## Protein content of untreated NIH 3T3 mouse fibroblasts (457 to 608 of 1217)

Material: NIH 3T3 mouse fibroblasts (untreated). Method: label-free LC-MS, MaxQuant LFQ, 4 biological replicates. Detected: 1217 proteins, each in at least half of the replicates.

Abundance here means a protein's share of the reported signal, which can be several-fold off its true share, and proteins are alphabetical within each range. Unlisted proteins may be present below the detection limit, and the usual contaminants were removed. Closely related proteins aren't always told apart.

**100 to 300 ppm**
* Abcf2
* Acadvl
* Actr1a
* Adss2
* Ahsa1
* Ak1
* Ak2
* Akr1a1
* Akr1b8
* Alad
* Anxa7
* Ap2a2
* Atp5mf
* Atp5mg
* Atp5po
* Atp6v1a
* Atxn10
* Bzw1
* C1qbp
* Capg
* Cbr3
* Cdc42
* Copa
* Cope
* Cops2
* Cox5a
* Cpne1
* Cyc1
* Ddah1
* Ddx1
* Ddx17
* Dhx15
* Dlat
* Dlst
* Ecpas
* Eif2s2
* Eif3g
* Eif3h
* Eif4a3
* Eif4h
* Eif5b
* Elob
* Etf1
* Etfa
* Fh
* Fus
* Gcn1
* Glrx3
* Gnai2/Gnai1
* Gsr
* H2ac20/Hist2h2aa1
* Hadh
* Hadhb
* Hars1
* Hdac1
* Hint1
* Hmgcs1
* Hnrnpr
* Hsd17b4
* Hyou1
* Idh3a
* Idh3b
* Idi1
* Igf2bp2
* Ilf2
* Ipo7
* Lman2
* Lrp1
* Lrrc59
* Lta4h
* Mapk1
* Matr3
* Mcm4
* Mcm5
* Metap2
* Mif
* Mtch2
* Mthfd1l
* Myl12b
* Myo1c
* Nedd4l
* Niban2
* Nme1
* Nqo1
* Nsdhl
* Nsun2
* Ogdh
* Pdha1
* Pdlim1
* Pgm1
* Pla2g4a
* Pmpca
* Ppid
* Ppp2ca/Ppp2cb
* Prep
* Prkar2b
* Prpf8
* Psmb1
* Psmb4
* Psmc1
* Psmd1
* Psmd3
* Psmd5
* Psmd6
* Ptges3
* Ptgs1
* Qars1
* Rab14
* Rab2a
* Rab6a/Rab6b
* Raly
* Rangap1
* Rap1b/Rap1a
* Rbbp4
* Rcc2
* Rhoa
* Rpl32
* Rps21
* Rrm1
* Rsl1d1
* Rtcb
* Sae1
* Sec31a
* Serpinb6
* Sf3a3
* Sf3b3
* Slc25a11
* Slc25a12
* Slc25a24
* Slc25a4
* Slc3a2
* Snrnp200
* Snrpd3
* Spr
* Sptbn1
* Srsf5
* Ssr4
* Tardbp
* Tfrc
* Tnpo1
* Tpm4
* Tpp2
* Tra2b
* Txndc17
* Txnl1
* Uba2
* Usp14
* Vcl
* Vdac3
* Vps35
* Xdh
* Xpo1